== NCU08167 Aerobactin siderophore biosynthesis protein iucB in Neurospora crassa ==

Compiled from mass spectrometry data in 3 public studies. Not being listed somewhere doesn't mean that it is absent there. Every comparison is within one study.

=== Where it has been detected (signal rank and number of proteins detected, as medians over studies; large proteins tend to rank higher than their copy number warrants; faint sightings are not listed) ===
cultured cells; no. 1600 of 3200 (2 studies, 1400 to 1800)
conidia; no. 1800 of 3600 (1 study)
mycelium; no. 2200 of 3600 (1 study)